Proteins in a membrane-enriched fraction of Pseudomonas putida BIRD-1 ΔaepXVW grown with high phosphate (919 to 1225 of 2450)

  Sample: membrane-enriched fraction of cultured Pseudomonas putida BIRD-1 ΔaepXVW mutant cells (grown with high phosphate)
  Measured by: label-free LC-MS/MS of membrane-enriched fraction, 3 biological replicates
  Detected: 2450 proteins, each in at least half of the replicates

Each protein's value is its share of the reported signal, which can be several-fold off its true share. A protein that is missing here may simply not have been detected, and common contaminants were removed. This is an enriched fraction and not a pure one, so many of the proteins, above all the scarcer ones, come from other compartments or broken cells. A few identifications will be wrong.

hmuV [embl-cds:ADR61960]: 120 ppm; PPUBIRD1_1835 (Na(+)/H(+) antiporter nhaA 2) [embl-cds:ADR59498]: 120 ppm; PPUBIRD1_4171 (Oxaloacetate decarboxylase) [embl-cds:ADR61750]: 120 ppm; PPUBIRD1_4716 (Hypothetical protein, conserved) [embl-cds:ADR62274]: 120 ppm; ihfA [embl-cds:ADR60806]: 120 ppm; PPUBIRD1_0844 (Outer membrane porin) [embl-cds:ADR58529]: 120 ppm; PPUBIRD1_1960 (Glutathione reductase) [embl-cds:ADR59608]: 120 ppm; aceK [embl-cds:ADR59012]: 120 ppm; PPUBIRD1_4084 (L-carnitine dehydratase/bile acid-inducible protein F) [embl-cds:ADR61666]: 120 ppm; PPUBIRD1_0585 (Hypothetical protein, conserved) [embl-cds:ADR58276]: 120 ppm; purN [embl-cds:ADR61536]: 120 ppm; PPUBIRD1_0970 (Hypothetical protein, conserved) [embl-cds:ADR58654]: 120 ppm; PPUBIRD1_3879 (Hypothetical protein, conserved) [embl-cds:ADR61465]: 120 ppm; fruB [embl-cds:ADR58523]: 120 ppm; PPUBIRD1_1574 (Guanine deaminase) [embl-cds:ADR59244]: 120 ppm; PPUBIRD1_1758 (Gamma-carboxygeranoyl-CoA hydratase) [embl-cds:ADR59424]: 110 ppm; PPUBIRD1_4602 (Zinc finger-domain-containing protein) [embl-cds:ADR62164]: 110 ppm; PPUBIRD1_0385 (TonB-dependent siderophore receptor) [embl-cds:ADR58081]: 110 ppm; cheV_3 [embl-cds:ADR61117]: 110 ppm; cadA [embl-cds:ADR62480]: 110 ppm; metX [embl-cds:ADR62439]: 110 ppm; PPUBIRD1_4049 (Carboxyvinyl-carboxyphosphonate phosphorylmutase, putative) [embl-cds:ADR61631]: 110 ppm.
thiE [embl-cds:ADR62129]: 110 ppm; PPUBIRD1_2118 (Hypothetical protein, conserved) [embl-cds:ADR59758]: 110 ppm; ftsK [embl-cds:ADR59473]: 110 ppm; PPUBIRD1_1360 (LysR family transcriptional regulator) [embl-cds:ADR59038]: 110 ppm; crc [embl-cds:ADR62632]: 110 ppm; PPUBIRD1_1948 (CsrA-like carbon storage regulator) [embl-cds:ADR59596]: 110 ppm; rsmG [embl-cds:ADR57778]: 110 ppm; PPUBIRD1_4757 (Hypothetical protein, conserved) [embl-cds:ADR62314]: 110 ppm; PPUBIRD1_3142 (Short chain dehydrogenase/reductase family oxidoreductase) [embl-cds:ADR60747]: 110 ppm; PPUBIRD1_4168 (NAD-dependent epimerase/dehydratase) [embl-cds:ADR61747]: 110 ppm; PPUBIRD1_2598 (hexapeptide repeat-containing transferase) [embl-cds:ADR60223]: 110 ppm; ksgA [embl-cds:ADR58133]: 110 ppm; PPUBIRD1_2375 (Methyl-accepting chemotaxis sensory transducer) [embl-cds:ADR60006]: 110 ppm; PPUBIRD1_1002 (Hypothetical protein, conserved) [embl-cds:ADR58684]: 110 ppm; PPUBIRD1_4210 (Hypothetical protein, conserved) [embl-cds:ADR61788]: 110 ppm; fur [embl-cds:ADR62005]: 110 ppm; dapE [embl-cds:ADR61618]: 110 ppm; PPUBIRD1_0381 (Hypothetical protein, conserved) [embl-cds:ADR58078]: 110 ppm; PPUBIRD1_4553 (KAP P-loop domain-containing protein) [embl-cds:ADR62116]: 110 ppm; PPUBIRD1_4698 (Hypothetical protein, conserved) [embl-cds:ADR62256]: 110 ppm; selA [embl-cds:ADR58225]: 110 ppm; PPUBIRD1_1179 (FAD dependent oxidoreductase) [embl-cds:ADR58861]: 110 ppm.
queA [embl-cds:ADR58567]: 110 ppm; PPUBIRD1_5096 (Endoribonuclease) [embl-cds:ADR62643]: 110 ppm; PPUBIRD1_0976 (Hypothetical protein, conserved) [embl-cds:ADR58660]: 110 ppm; PPUBIRD1_0861 (Uncharacterized aminotransferase yfdZ) [embl-cds:ADR58546]: 110 ppm; petC [embl-cds:ADR61820]: 110 ppm; secG [embl-cds:ADR61989]: 110 ppm; PPUBIRD1_2087 (Acyl-CoA dehydrogenase domain protein) [embl-cds:ADR59729]: 110 ppm; metN1 [embl-cds:ADR57851]: 110 ppm; PPUBIRD1_3826 (DTDP-4-dehydrorhamnose reductase) [embl-cds:ADR61413]: 110 ppm; PPUBIRD1_4067 (CheA signal transduction histidine kinase) [embl-cds:ADR61649]: 110 ppm; PPUBIRD1_0113 (Hypothetical protein, conserved) [embl-cds:ADR57823]: 110 ppm; PPUBIRD1_1400 (Sua5/YciO/YrdC/YwlC family protein) [embl-cds:ADR59075]: 110 ppm; thrB [embl-cds:ADR57858]: 100 ppm; fadD [embl-cds:ADR61033]: 100 ppm; cysE [embl-cds:ADR58575]: 100 ppm; PPUBIRD1_3240 (Hypothetical protein, conserved) [embl-cds:ADR60839]: 100 ppm; PPUBIRD1_2177 (TonB-dependent siderophore receptor) [embl-cds:ADR59815]: 100 ppm; PPUBIRD1_4898 (Hypothetical protein, conserved) [embl-cds:ADR62451]: 100 ppm; PPUBIRD1_4516 (Acyl-CoA thioesterase II) [embl-cds:ADR62082]: 100 ppm; cyoB [embl-cds:ADR58542]: 100 ppm; PPUBIRD1_4286 (Short chain dehydrogenase) [embl-cds:ADR61862]: 100 ppm; PPUBIRD1_1052 (Arginine/ornithine antiporter) [embl-cds:ADR58734]: 100 ppm.
PPUBIRD1_3233 (FAD dependent oxidoreductase) [embl-cds:ADR60832]: 100 ppm; PPUBIRD1_0019 (RpiR family transcriptional regulator) [embl-cds:ADR57729]: 100 ppm; mnmG [embl-cds:ADR57779]: 100 ppm; fliF [embl-cds:ADR59162]: 100 ppm; PPUBIRD1_3880 (VacJ family lipoprotein) [embl-cds:ADR61466]: 100 ppm; PPUBIRD1_2592 (Glycosyl transferase, group 2 family protein) [embl-cds:ADR60217]: 100 ppm; PPUBIRD1_0471 (Anhydro-N-acetylmuramic acid kinase) [embl-cds:ADR58165]: 100 ppm; trx [embl-cds:ADR62559]: 100 ppm; PPUBIRD1_4721 (Glycosyl transferase, group 1) [embl-cds:ADR62279]: 100 ppm; PPUBIRD1_2608 (Polysaccharide export protein) [embl-cds:ADR60233]: 100 ppm; fabZ [embl-cds:ADR61596]: 100 ppm; PPUBIRD1_4056 (Hypothetical protein, conserved) [embl-cds:ADR61638]: 100 ppm; nagZ [embl-cds:ADR61102]: 100 ppm; PPUBIRD1_1418 (Basic amino acid ABC transporter, ATP-binding protein) [embl-cds:ADR59092]: 100 ppm; mexE [embl-cds:ADR59995]: 99 ppm; PPUBIRD1_2168 (Hypothetical protein, conserved) [embl-cds:ADR59807]: 99 ppm; hemH [embl-cds:ADR58476]: 99 ppm; PPUBIRD1_4421 (Ribosomal RNA large subunit methyltransferase E) [embl-cds:ADR61994]: 99 ppm; dnaN [embl-cds:ADR57785]: 98 ppm; minE [embl-cds:ADR61471]: 98 ppm; fliL [embl-cds:ADR59171]: 97 ppm; PPUBIRD1_0325 (Glycine betaine/L-proline ABC transporter, periplasmic binding protein) [embl-cds:ADR58026]: 97 ppm.
PPUBIRD1_0119 (Putative lipoprotein) [embl-cds:ADR57828]: 97 ppm; acpP [embl-cds:ADR61297]: 97 ppm; flgE [embl-cds:ADR59127]: 97 ppm; ubiF [embl-cds:ADR62540]: 97 ppm; PPUBIRD1_1352 (ATP-dependent RNA helicase hrpA) [embl-cds:ADR59030]: 97 ppm; PPUBIRD1_4706 (NUDIX hydrolase) [embl-cds:ADR62264]: 97 ppm; PPUBIRD1_0199 (Surface adhesion protein, putative) [embl-cds:ADR57906]: 97 ppm; PPUBIRD1_5098 (NAD-dependent epimerase/dehydratase) [embl-cds:ADR62645]: 96 ppm; PPUBIRD1_3356 (Alpha-L-glutamate ligase-like protein) [embl-cds:ADR60952]: 96 ppm; PPUBIRD1_0417 (Nitrilase/cyanide hydratase and apolipoprotein N-acyltransferase) [embl-cds:ADR58112]: 95 ppm; PPUBIRD1_4570 (PhoH family protein) [embl-cds:ADR62133]: 95 ppm; hemB [embl-cds:ADR60434]: 94 ppm; PPUBIRD1_1561 (TetR family transcriptional regulator) [embl-cds:ADR59231]: 94 ppm; PPUBIRD1_3857 (Hypothetical protein, conserved) [embl-cds:ADR61444]: 94 ppm; PPUBIRD1_0872 (Selenide, water dikinase) [embl-cds:ADR58556]: 94 ppm; PPUBIRD1_0443 (Aminoglycoside phosphotransferase) [embl-cds:ADR58137]: 94 ppm; PPUBIRD1_4314 (Maleylacetoacetate isomerase) [embl-cds:ADR61889]: 94 ppm; PPUBIRD1_2603 (Hypothetical protein, conserved) [embl-cds:ADR60228]: 94 ppm; PPUBIRD1_4991 (Iron ABC transporter, periplasmic iron-binding protein, putative) [embl-cds:ADR62539]: 94 ppm; PPUBIRD1_0591 (Ethanolamine ammonia-lyase light chain) [embl-cds:ADR58282]: 94 ppm; PPUBIRD1_2534 (Diguanylate cyclase) [embl-cds:ADR60159]: 94 ppm; PPUBIRD1_3981 (LuxR family two component transcriptional regulator) [embl-cds:ADR61564]: 94 ppm.
PPUBIRD1_1635 (Hypothetical protein, conserved) [embl-cds:ADR59304]: 93 ppm; PPUBIRD1_2382 (Acetyltransferase) [embl-cds:ADR60013]: 93 ppm; nfrB [embl-cds:ADR59975]: 92 ppm; PPUBIRD1_3306 (Electron transport protein SCO1/SenC) [embl-cds:ADR60905]: 92 ppm; PPUBIRD1_1415 (Cationic amino acid ABC transporter, periplasmic binding protein) [embl-cds:ADR59089]: 92 ppm; PPUBIRD1_4726 (Glycosyl transferase, putative) [embl-cds:ADR62284]: 91 ppm; nusB [embl-cds:ADR58251]: 91 ppm; folC [embl-cds:ADR61263]: 91 ppm; PPUBIRD1_3109 (Hypothetical protein, conserved) [embl-cds:ADR60716]: 91 ppm; PPUBIRD1_3110 (General substrate transporter) [embl-cds:ADR60717]: 91 ppm; PPUBIRD1_0958 (RND efflux membrane fusion protein-related protein) [embl-cds:ADR58642]: 90 ppm; PPUBIRD1_4199 (Hypothetical protein, conserved) [embl-cds:ADR61777]: 90 ppm; PPUBIRD1_4940 (Threonine dehydratase) [embl-cds:ADR62490]: 90 ppm; PPUBIRD1_4995 (Peptidase M24) [embl-cds:ADR62543]: 90 ppm; PPUBIRD1_2237 (Methyl-accepting chemotaxis transducer) [embl-cds:ADR59873]: 90 ppm; PPUBIRD1_4434 (SmpA/OmlA domain-containing protein) [embl-cds:ADR62006]: 90 ppm; PPUBIRD1_3558 (Nitrate-binding protein NasS, putative) [embl-cds:ADR61151]: 89 ppm; uvrA [embl-cds:ADR58214]: 89 ppm; PPUBIRD1_4857 (Hypothetical protein, conserved) [embl-cds:ADR62410]: 89 ppm; PPUBIRD1_2047 (Hypothetical protein, conserved) [embl-cds:ADR59694]: 89 ppm; engB [embl-cds:ADR57862]: 89 ppm; PPUBIRD1_2591 (WecB/TagA/CpsF family glycosyl transferase) [embl-cds:ADR60216]: 89 ppm.
PPUBIRD1_3678 (Aspartate-semialdehyde dehydrogenase) [embl-cds:ADR61268]: 89 ppm; xpt [embl-cds:ADR62606]: 89 ppm; algU [embl-cds:ADR61711]: 88 ppm; PPUBIRD1_1702 (Peptide ABC transporter, periplasmic peptide-binding protein) [embl-cds:ADR59369]: 88 ppm; PPUBIRD1_0906 (Hypothetical protein, conserved) [embl-cds:ADR58590]: 88 ppm; PPUBIRD1_1424 (N-succinylglutamate 5-semialdehyde dehydrogenase) [embl-cds:ADR59097]: 88 ppm; PPUBIRD1_4734 (Hypothetical protein, conserved) [embl-cds:ADR62292]: 88 ppm; hslO [embl-cds:ADR57982]: 88 ppm; PPUBIRD1_2730 (Sensor histidine kinase/response regulator) [embl-cds:ADR60351]: 88 ppm; potI [embl-cds:ADR62520]: 87 ppm; PPUBIRD1_0464 (2-nonaprenyl-3-methyl-6-methoxy-1,4-benzoquinol hydroxylase) [embl-cds:ADR58158]: 87 ppm; PPUBIRD1_3745 (Thiopurine S-methyltransferase) [embl-cds:ADR61334]: 87 ppm; hemE [embl-cds:ADR62416]: 87 ppm; ppa [embl-cds:ADR58278]: 87 ppm; PPUBIRD1_3361 (2-dehydropantoate 2-reductase) [embl-cds:ADR60957]: 86 ppm; PPUBIRD1_4813 (Glucans biosynthesis glucosyltransferase H) [embl-cds:ADR62367]: 86 ppm; lolD [embl-cds:ADR61092]: 85 ppm; dnaB [embl-cds:ADR62223]: 85 ppm; PPUBIRD1_3435 (Acyl-CoA dehydrogenase domain-containing protein) [embl-cds:ADR61030]: 85 ppm; pcm [embl-cds:ADR61577]: 85 ppm; PPUBIRD1_0890 (RNA methyltransferase) [embl-cds:ADR58574]: 85 ppm; PPUBIRD1_2143 (Luciferase family protein) [embl-cds:ADR59782]: 85 ppm.
gmk_2 [embl-cds:ADR62636]: 85 ppm; PPUBIRD1_4272 (Hypothetical protein, conserved) [embl-cds:ADR61848]: 85 ppm; potF [embl-cds:ADR62523]: 85 ppm; rpiA [embl-cds:ADR62491]: 84 ppm; PPUBIRD1_1881 (Short chain dehydrogenase) [embl-cds:ADR59542]: 83 ppm; PPUBIRD1_1495 (Anti-sigma-factor antagonist) [embl-cds:ADR59167]: 83 ppm; PPUBIRD1_1839 (Periplasmic binding protein, putative) [embl-cds:ADR59502]: 83 ppm; PPUBIRD1_0609 (Acetyl-CoA carboxylase biotin carboxyl carrier protein subunit) [embl-cds:ADR58299]: 83 ppm; PPUBIRD1_0698 (Malate dehydrogenase) [embl-cds:ADR58386]: 83 ppm; PPUBIRD1_4885 (Hypothetical protein, conserved) [embl-cds:ADR62438]: 82 ppm; PPUBIRD1_3431 (Hypothetical protein, conserved) [embl-cds:ADR61026]: 82 ppm; PPUBIRD1_4873 (Penicillin-binding protein 1A) [embl-cds:ADR62426]: 82 ppm; PPUBIRD1_2990 (Probable D-serine dehydratase) [embl-cds:ADR60602]: 82 ppm; PPUBIRD1_4692 (Flagellar motor protein MotA) [embl-cds:ADR62250]: 81 ppm; PPUBIRD1_4034 (Glycosyl transferase family protein) [embl-cds:ADR61617]: 81 ppm; PPUBIRD1_0169 (Hypothetical protein, conserved) [embl-cds:ADR57877]: 81 ppm; dxs [embl-cds:ADR58259]: 81 ppm; queF [embl-cds:ADR61087]: 81 ppm; PPUBIRD1_4945 (FAD linked oxidase domain-containing protein) [embl-cds:ADR62495]: 80 ppm; PPUBIRD1_1128 (ABC transporter ATP-binding protein) [embl-cds:ADR58810]: 80 ppm; aruF [embl-cds:ADR59095]: 80 ppm; PPUBIRD1_5026 (HAD family hydrolase) [embl-cds:ADR62574]: 80 ppm.
PPUBIRD1_0688 (Filamentation induced by cAMP protein Fic) [embl-cds:ADR58377]: 79 ppm; PPUBIRD1_1117 (Integral membrane sensor signal transduction histidine kinase) [embl-cds:ADR58799]: 79 ppm; PPUBIRD1_3132 (Trans-aconitate 2-methyltransferase) [embl-cds:ADR60738]: 79 ppm; PPUBIRD1_0541 (DTDP-4-dehydrorhamnose reductase) [embl-cds:ADR58233]: 79 ppm; PPUBIRD1_2190 (Aldehyde dehydrogenase) [embl-cds:ADR59827]: 79 ppm; PPUBIRD1_0136 (Hypothetical protein, conserved) [embl-cds:ADR57845]: 79 ppm; PPUBIRD1_1879 (Hypothetical protein, conserved) [embl-cds:ADR59540]: 78 ppm; PPUBIRD1_4707 (Putative lipoprotein) [embl-cds:ADR62265]: 78 ppm; PPUBIRD1_0986 (Rod shape-determining protein MreC) [embl-cds:ADR58669]: 78 ppm; ihfB [embl-cds:ADR61426]: 77 ppm; PPUBIRD1_3450 (Alpha/beta fold family hydrolase) [embl-cds:ADR61045]: 77 ppm; PPUBIRD1_1008 (Hypothetical protein, conserved) [embl-cds:ADR58690]: 77 ppm; PPUBIRD1_3553 (Hypothetical protein, conserved) [embl-cds:ADR61146]: 77 ppm; hisG [embl-cds:ADR58700]: 77 ppm; PPUBIRD1_3705 (Aminodeoxychorismate lyase) [embl-cds:ADR61294]: 77 ppm; PPUBIRD1_2648 (Ecotin) [embl-cds:ADR60271]: 77 ppm; PPUBIRD1_0052 (Regulatory protein, IclR) [embl-cds:ADR57762]: 77 ppm; PPUBIRD1_3561 (Serine/threonine-protein kinase, putative) [embl-cds:ADR61154]: 76 ppm; PPUBIRD1_0990 (Hypothetical protein, conserved) [embl-cds:ADR58673]: 76 ppm; PPUBIRD1_3152 (D-isomer specific 2-hydroxyacid dehydrogenase family protein) [embl-cds:ADR60757]: 76 ppm; trmB [embl-cds:ADR62445]: 76 ppm; gacS [embl-cds:ADR61549]: 76 ppm.
PPUBIRD1_4608 (Integral membrane sensor hybrid histidine kinase) [embl-cds:ADR62169]: 76 ppm; kinB [embl-cds:ADR57869]: 75 ppm; flhF [embl-cds:ADR59180]: 75 ppm; PPUBIRD1_4180 (3-oxoadipate enol-lactonase) [embl-cds:ADR61759]: 75 ppm; PPUBIRD1_3476 (Short-chain dehydrogenase/reductase SDR) [embl-cds:ADR61071]: 75 ppm; PPUBIRD1_4074 (Spermidine/putrescine ABC transporter ATPase subunit) [embl-cds:ADR61656]: 75 ppm; PPUBIRD1_0992 (Peptidase U62, modulator of DNA gyrase) [embl-cds:ADR58675]: 75 ppm; PPUBIRD1_3025 (Hydratase/decarboxylase) [embl-cds:ADR60636]: 75 ppm; PPUBIRD1_3103 (Hypothetical protein, conserved) [embl-cds:ADR60710]: 75 ppm; PPUBIRD1_1007 (Hypothetical protein, conserved) [embl-cds:ADR58689]: 74 ppm; PPUBIRD1_4944 (Fumarylacetoacetate (FAA) hydrolase) [embl-cds:ADR62494]: 74 ppm; PPUBIRD1_1354 (Hypothetical protein, conserved) [embl-cds:ADR59032]: 74 ppm; cioA [embl-cds:ADR61921]: 74 ppm; PPUBIRD1_4756 (MltA domain-containing protein) [embl-cds:ADR62313]: 73 ppm; PPUBIRD1_3536 (Erythronate-4-phosphate dehydrogenase) [embl-cds:ADR61129]: 73 ppm; PPUBIRD1_3127 (Hypothetical protein, conserved) [embl-cds:ADR60733]: 73 ppm; PPUBIRD1_1154 (Succinylglutamate desuccinylase/aspartoacylase) [embl-cds:ADR58836]: 73 ppm; cobO [embl-cds:ADR61529]: 73 ppm; PPUBIRD1_0665 (Allantoate amidohydrolase) [embl-cds:ADR58355]: 73 ppm; PPUBIRD1_2599 (GMC oxidoreductase) [embl-cds:ADR60224]: 73 ppm; dctA [embl-cds:ADR58911]: 73 ppm; hsdS [embl-cds:ADR62022]: 72 ppm.
motB [embl-cds:ADR62249]: 72 ppm; PPUBIRD1_0020 (Glucose-6-phosphate 1-dehydrogenase) [embl-cds:ADR57730]: 72 ppm; rnd [embl-cds:ADR58986]: 72 ppm; PPUBIRD1_4385 (TfoX domain-containing protein) [embl-cds:ADR61958]: 72 ppm; PPUBIRD1_1246 (Cold-shock DNA-binding domain-containing protein) [embl-cds:ADR58926]: 72 ppm; PPUBIRD1_1754 (Sigma-70 region 4 type 2) [embl-cds:ADR59420]: 71 ppm; PPUBIRD1_1207 (Glutathione S-transferase domain-containing protein) [embl-cds:ADR58889]: 71 ppm; PPUBIRD1_4957 (Peptidase S45, penicillin amidase) [embl-cds:ADR62507]: 71 ppm; PPUBIRD1_0189 (Formyl-CoA transferase) [embl-cds:ADR57897]: 71 ppm; waaF [embl-cds:ADR58072]: 71 ppm; PPUBIRD1_2417 (Putative GAF sensor protein) [embl-cds:ADR60047]: 71 ppm; nuoI [embl-cds:ADR59390]: 70 ppm; PPUBIRD1_0441 (Chaperone surA) [embl-cds:ADR58135]: 70 ppm; nuoB [embl-cds:ADR59396]: 70 ppm; PPUBIRD1_3333 (Multi-sensor hybrid histidine kinase) [embl-cds:ADR60930]: 70 ppm; dapF [embl-cds:ADR62571]: 70 ppm; PPUBIRD1_2208 (Multidrug resistance protein mdtB) [embl-cds:ADR59844]: 70 ppm; PPUBIRD1_4236 (Uroporphyrin-III C/tetrapyrrole methyltransferase) [embl-cds:ADR61813]: 69 ppm; lipB [embl-cds:ADR62146]: 69 ppm; PPUBIRD1_1905 (Hypothetical protein) [embl-cds:ADR59563]: 69 ppm; PPUBIRD1_2263 (Hypothetical protein, conserved) [embl-cds:ADR59899]: 69 ppm; cheZ [embl-cds:ADR59184]: 69 ppm.
PPUBIRD1_2247 (Short-chain dehydrogenase/reductase SDR) [embl-cds:ADR59883]: 68 ppm; PPUBIRD1_0957 (Uncharacterized transporter HI0895) [embl-cds:ADR58641]: 68 ppm; folP [embl-cds:ADR61992]: 68 ppm; PPUBIRD1_0836 (DNA-binding transcriptional regulator FruR) [embl-cds:ADR58521]: 68 ppm; hisH [embl-cds:ADR58020]: 68 ppm; PPUBIRD1_3421 (Isochorismatase superfamily hydrolase) [embl-cds:ADR61016]: 68 ppm; phoB [embl-cds:ADR62659]: 68 ppm; aspC [embl-cds:ADR59689]: 67 ppm; dnaX [embl-cds:ADR59257]: 67 ppm; PPUBIRD1_3244 (Integral membrane protein TerC) [embl-cds:ADR60843]: 67 ppm; PPUBIRD1_4935 (Hypothetical protein, conserved) [embl-cds:ADR62485]: 67 ppm; PPUBIRD1_3331 (Multi-sensor signal transduction histidine kinase) [embl-cds:ADR60928]: 67 ppm; chrR [embl-cds:ADR59378]: 67 ppm; PPUBIRD1_4572 (CBS domain containing protein) [embl-cds:ADR62135]: 66 ppm; PPUBIRD1_0788 (Hypothetical protein, conserved) [embl-cds:ADR58474]: 66 ppm; PPUBIRD1_4904 (Putative methyltransferase) [embl-cds:ADR62456]: 66 ppm; tgt [embl-cds:ADR58568]: 66 ppm; ppsD [embl-cds:ADR59300]: 65 ppm; zwf [embl-cds:ADR58754]: 65 ppm; PPUBIRD1_0347 (Methyl-accepting chemotaxis sensory transducer) [embl-cds:ADR58047]: 65 ppm; minC [embl-cds:ADR61469]: 65 ppm; metW [embl-cds:ADR62440]: 65 ppm.
PPUBIRD1_3615 (Dihydrodipicolinate synthetase) [embl-cds:ADR61207]: 65 ppm; PPUBIRD1_4189 (Phosphate transporter) [embl-cds:ADR61767]: 64 ppm; epd [embl-cds:ADR62306]: 64 ppm; fliG [embl-cds:ADR59163]: 64 ppm; PPUBIRD1_0991 (Nitrilase/cyanide hydratase and apolipoprotein N-acyltransferase) [embl-cds:ADR58674]: 64 ppm; PPUBIRD1_3349 (Putative AcnD-accessory protein PrpF) [embl-cds:ADR60945]: 64 ppm; PPUBIRD1_2410 (Aldo/keto reductase family oxidoreductase) [embl-cds:ADR60040]: 64 ppm; cheR [embl-cds:ADR59123]: 64 ppm; PPUBIRD1_3999 (D-isomer specific 2-hydroxyacid dehydrogenase family protein) [embl-cds:ADR61582]: 63 ppm; PPUBIRD1_2576 (Universal stress protein) [embl-cds:ADR60201]: 63 ppm; phaJ1 [embl-cds:ADR59024]: 63 ppm; bioH [embl-cds:ADR58096]: 63 ppm; PPUBIRD1_2836 (Hypothetical protein, conserved) [embl-cds:ADR60448]: 63 ppm; PPUBIRD1_4686 (Carbohydrate kinase, YjeF related protein) [embl-cds:ADR62244]: 63 ppm; rimN [embl-cds:ADR57808]: 63 ppm; algW [embl-cds:ADR61836]: 63 ppm; PPUBIRD1_1035 (Cold-shock domain-containing protein) [embl-cds:ADR58717]: 63 ppm; PPUBIRD1_2615 (Aldo/keto reductase) [embl-cds:ADR60240]: 62 ppm; PPUBIRD1_0116 (Luciferase family protein) [embl-cds:ADR57825]: 62 ppm; ttgS [embl-cds:ADR60520]: 62 ppm; petA [embl-cds:ADR61822]: 62 ppm; PPUBIRD1_3102 (Hypothetical protein, conserved) [embl-cds:ADR60709]: 62 ppm.
PPUBIRD1_3931 (Glutathione peroxidase) [embl-cds:ADR61516]: 61 ppm; PPUBIRD1_2254 (Hydroxymethylglutaryl-CoA lyase) [embl-cds:ADR59890]: 61 ppm; flgI [embl-cds:ADR59132]: 61 ppm; PPUBIRD1_3720 (UDP-N-acetylenolpyruvoylglucosamine reductase) [embl-cds:ADR61309]: 60 ppm; motC [embl-cds:ADR59187]: 60 ppm; truB [embl-cds:ADR61984]: 60 ppm; PPUBIRD1_1727 (NADH-quinone oxidoreductase subunit F) [embl-cds:ADR59393]: 60 ppm; PPUBIRD1_3268 (Hypothetical protein, conserved) [embl-cds:ADR60867]: 60 ppm; PPUBIRD1_0939 (Two component Fis family transcriptional regulator) [embl-cds:ADR58623]: 60 ppm; PPUBIRD1_0026 (Pyridoxamine kinase) [embl-cds:ADR57737]: 60 ppm; sbcC [embl-cds:ADR61218]: 59 ppm; aroE [embl-cds:ADR57812]: 59 ppm; PPUBIRD1_3802 (Hypothetical protein, conserved) [embl-cds:ADR61390]: 59 ppm; PPUBIRD1_2995 (Aldehyde dehydrogenase) [embl-cds:ADR60607]: 59 ppm; PPUBIRD1_3510 (TetR family transcriptional regulator) [embl-cds:ADR61103]: 59 ppm; PPUBIRD1_0073 (Structural constituent of ribosome) [embl-cds:ADR57783]: 59 ppm; PPUBIRD1_1189 (Hypothetical protein, conserved) [embl-cds:ADR58871]: 59 ppm; PPUBIRD1_3701 (TetR family transcriptional regulator) [embl-cds:ADR61290]: 59 ppm; PPUBIRD1_4733 (TldD/PmbA family protein) [embl-cds:ADR62291]: 59 ppm; PPUBIRD1_0718 (Hypothetical protein, conserved) [embl-cds:ADR58406]: 58 ppm; PPUBIRD1_2135 (GAF sensor hybrid histidine kinase) [embl-cds:ADR59774]: 58 ppm.